**ppk14, Serine/threonine-protein kinase ppk14, Schizosaccharomyces pombe**

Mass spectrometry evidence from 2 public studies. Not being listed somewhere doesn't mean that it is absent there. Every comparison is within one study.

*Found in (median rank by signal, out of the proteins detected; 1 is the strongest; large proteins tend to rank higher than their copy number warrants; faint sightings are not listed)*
- cultured cells | rank 2000 of 3600 (1 study)

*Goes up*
- thiamine (4 h, slp1 repression) vs 0 h — fission yeast p41-nmt1:slp1 cells grown in EMM — 2.9-fold (n=4)
- thiamine (5 h, slp1 repression) vs 0 h — fission yeast p41-nmt1:slp1 cells grown in EMM — 2.6-fold (n=4)
- thiamine (6 h, slp1 repression) vs 0 h — fission yeast p41-nmt1:slp1 cells grown in EMM — 3-fold (n=4)